**SAUSA300_0658 – Transcriptional regulator, LysR family in Staphylococcus aureus [A0A0H2XI88]**

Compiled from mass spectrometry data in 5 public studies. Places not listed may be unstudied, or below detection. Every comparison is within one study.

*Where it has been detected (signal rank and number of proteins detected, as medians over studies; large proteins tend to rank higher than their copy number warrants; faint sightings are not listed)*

  cultured cells | no. 860 of 1700 (4 studies, 790 to 980)

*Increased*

  cefazolin (16 µg/mL) vs untreated — Staphylococcus aureus USA300 JE2 cultures in BHI broth — 1.9x (n=3)

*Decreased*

  500 µM 2,2-dipyridyl (6 h) vs untreated — Staphylococcus aureus USA300 LAC wild-type cells grown in TSB — 2.6x (n=3)